COL18A1 (Collagen alpha-1(XVIII) chain isoform 2) in Macaca mulatta

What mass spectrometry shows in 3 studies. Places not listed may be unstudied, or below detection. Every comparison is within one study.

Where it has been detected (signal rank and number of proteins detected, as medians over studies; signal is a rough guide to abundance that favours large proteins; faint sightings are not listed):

carotid artery  #170 of 4500 (1 study)
femoral artery  #160 of 3500 (1 study)
aortic arch  #190 of 4800 (1 study)
pituitary gland  #310 of 7200 (1 study)
kidney  #340 of 5900 (1 study)
uterus  #390 of 4800 (1 study)
ovary  #380 of 4400 (1 study)
lung  #460 of 6200 (1 study)
femoral vein  #360 of 3300 (1 study)
thyroid gland  #450 of 5000 (1 study)
fallopian tube  #610 of 6400 (1 study)
cecum  #720 of 6500 (1 study)
spleen  #740 of 6400 (1 study)
skin of back  #730 of 5300 (1 study)
stomach  #830 of 6600 (1 study)
ileocecum  #820 of 5300 (1 study)
pancreas  #860 of 5300 (1 study)
facial skin  #700 of 3400 (1 study)
seminal plasma  #620 of 1600 (1 study)
thymus  #1400 of 6800 (1 study)
duodenum  #1300 of 5900 (1 study)
liver  #1300 of 4900 (1 study)
heart  #1100 of 3300 (1 study)
adrenal gland  #1600 of 7100 (1 study)
skeletal muscle  #1000 of 2000 (1 study)
superior temporal gyrus  #2400 of 6000 (1 study)
supramarginal gyrus  #3300 of 6200 (1 study)
hypothalamus  #3300 of 6100 (1 study)
frontal pole  #3500 of 6000 (1 study)

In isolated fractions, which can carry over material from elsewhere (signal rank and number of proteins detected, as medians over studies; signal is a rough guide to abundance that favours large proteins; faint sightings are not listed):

amniotic fluid, depleted of abundant proteins  #170 of 1300 (1 study)

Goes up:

elderly (23-27 years) vs juvenile (3 years), in ovary of female rhesus macaques: 1.7-fold (n=4)

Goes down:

gestation day 110 vs day 85, in albumin-depleted amniotic fluid from pregnant rhesus macaques: 1.6-fold (n=7)
gestation day 135 vs day 85, in albumin-depleted amniotic fluid from pregnant rhesus macaques: 1.4-fold (n=7)